SCO5566 – ATP-dependent DNA helicase RecG in Streptomyces coelicolor

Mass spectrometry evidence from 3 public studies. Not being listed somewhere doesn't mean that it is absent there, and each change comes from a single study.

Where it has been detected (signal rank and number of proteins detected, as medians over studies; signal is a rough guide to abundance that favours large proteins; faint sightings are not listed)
cultured cells; #850 of 2100 (2 studies, 790 to 910)

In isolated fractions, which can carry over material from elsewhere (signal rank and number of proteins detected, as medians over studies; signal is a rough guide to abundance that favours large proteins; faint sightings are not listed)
cultured cells, 70S ribosome fraction; #68 of 380 (1 study)

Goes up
strain 2H1A vs wild type — Streptomyces coelicolor colonies grown on SFM agar — 1.5× (n=3)
tetracycline (0.25 µg/ml, 2 h) vs untreated, in wild type — 70S ribosome fractions from wild-type Streptomyces coelicolor A3(2) cells — 2.8× (n=4)